# Rattus norvegicus Rps6ka6 Ribosomal protein S6 kinase

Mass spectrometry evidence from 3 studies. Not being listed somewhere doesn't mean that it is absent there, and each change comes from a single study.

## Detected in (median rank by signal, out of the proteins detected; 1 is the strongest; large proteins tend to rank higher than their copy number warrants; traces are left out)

  PC12 cells	#1700 of 3900 (1 study)
  cultured neuronal cells	#2200 of 6300 (1 study)
  neurointermediate lobe of pituitary	#5300 of 7800 (1 study)